**Root metabolites of Haloxylon salicornicum seedlings after 15 days of water withholding**

Haloxylon salicornicum is a drought-tolerant desert shrub. Six-month-old seedlings grown in pots of sand and peat moss were either watered every other day or had water withheld for 15 days. Their roots were freeze-dried and profiled for primary metabolites by gas chromatography–Orbitrap mass spectrometry.

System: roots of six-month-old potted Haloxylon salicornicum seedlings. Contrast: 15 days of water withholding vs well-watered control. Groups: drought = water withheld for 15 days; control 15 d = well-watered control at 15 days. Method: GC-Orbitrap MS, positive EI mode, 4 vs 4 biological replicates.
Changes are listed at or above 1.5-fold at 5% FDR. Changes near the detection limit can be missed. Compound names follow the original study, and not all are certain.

Of 82 compounds tested, 4 were higher and 4 lower in “drought” than in “control 15 d”.

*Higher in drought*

| Compound | Fold change |
| --- | --- |
| GABA | 20x |
| Glutathione | 8.5x |
| N-Acetylputrescine | 6.2x |
| Leucine | 5.1x |

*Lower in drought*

| Name | Fold change |
| --- | --- |
| Cadaverine | 150x |
| 5-Aminolevulinic acid | 14x |
| Maltose | 13x |
| N-Acetylornithine | 11x |

Drought raised GABA, a stress-signalling amino acid, and the antioxidant glutathione, along with N-acetylputrescine from polyamine metabolism and the branched-chain amino acid leucine. Cadaverine, 5-aminolevulinic acid, maltose and N-acetylornithine fell. The very large fold for cadaverine probably reflects a compound near the detection limit in droughted roots.